## PSPTO_1489 (Xenobiotic reductase, putative) in Pseudomonas syringae

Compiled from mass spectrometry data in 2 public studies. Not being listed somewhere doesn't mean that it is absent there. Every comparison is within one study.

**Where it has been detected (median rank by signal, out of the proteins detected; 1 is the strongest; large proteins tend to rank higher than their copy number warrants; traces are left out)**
- cultured cells [no. 1000 of 3100 (1 study)]
- leaf (Arabidopsis thaliana with Pseudomonas syringae) [no. 2600 of 5400 (1 study)]

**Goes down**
- evolved strains after long-term serial passaging vs ancestral strain — Pseudomonas syringae pv. tomato DC3000 cells grown in KB medium — 4.3× (n=3)